Title: PF3D7_0105200 – Heptatricopeptide repeat and RAP domain-containing protein, putative in Plasmodium falciparum

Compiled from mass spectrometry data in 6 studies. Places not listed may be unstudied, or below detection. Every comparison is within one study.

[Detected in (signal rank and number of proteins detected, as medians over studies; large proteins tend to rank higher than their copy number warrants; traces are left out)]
- cultured cells [#370 of 3800 (2 studies, 240 to 510)]
- asexual blood stage (Plasmodium falciparum with Homo sapiens) [#510 of 5900 (1 study)]
- gametocytes [#520 of 4300 (1 study)]
- stage V gametocytes [#730 of 2300 (1 study)]
- cultured cells (Plasmodium falciparum with Homo sapiens) [#1700 of 2500 (1 study)]

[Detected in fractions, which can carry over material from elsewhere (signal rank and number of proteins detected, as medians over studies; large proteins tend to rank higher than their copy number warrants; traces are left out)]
- gametocytes, 35-45% sucrose fraction [#180 of 1700 (1 study)]
- gametocytes, 25-35% sucrose fraction [#200 of 1600 (1 study)]
- gametocytes, 45-60% sucrose fraction [#200 of 1700 (1 study)]